Title: RGS7BP (Regulator of G-protein signaling 7-binding protein) in Homo sapiens [Q6MZT1]

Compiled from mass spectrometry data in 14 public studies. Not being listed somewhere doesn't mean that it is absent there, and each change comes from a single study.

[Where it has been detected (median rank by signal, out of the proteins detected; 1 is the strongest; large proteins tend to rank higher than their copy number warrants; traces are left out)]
CA1 region of hippocampus: no. 260 of 5300 (1 study)
parietal cortex: no. 1400 of 3700 (1 study)
brain: no. 1700 of 4300 (2 studies, 1100 to 2300)
prefrontal cortex: no. 2500 of 8500 (1 study)
occipital cortex: no. 1700 of 3800 (1 study)
temporal lobe: no. 1800 of 3800 (1 study)
sensorimotor cortex: no. 1700 of 3200 (1 study)
middle temporal gyrus: no. 1700 of 3200 (1 study)
perirhinal cortex: no. 2100 of 4900 (1 study)
cerebral cortex: no. 2500 of 6200 (2 studies, 2000 to 3000)
frontal cortex: no. 2300 of 5300 (2 studies, 2300 to 2400)
entorhinal cortex: no. 2200 of 4800 (1 study)
white matter: no. 2800 of 6900 (1 study)
hippocampus: no. 2500 of 4800 (3 studies, 280 to 2900)
temporal cortex: no. 2600 of 4800 (2 studies, 2600 to 2700)
cerebellum: no. 2500 of 3900 (1 study)

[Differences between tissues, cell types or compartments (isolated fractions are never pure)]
density fraction 4 (endo-lysosomal-enriched EVs) vs fraction 1 (plasma membrane-enriched EVs), in extracellular vesicles isolated by density gradient from postmortem brain tissue of individuals with Alzheimer's disease: 2.2x lower (n=8)
density fraction 8 vs fraction 1, in extracellular vesicles isolated by density gradient from postmortem brain tissue of individuals with Alzheimer's disease: 2.6x lower (n=5)
isolated cerebral vessels vs bulk cortical tissue, in cortical brain tissue of healthy adult humans: 3.2x lower (n=4)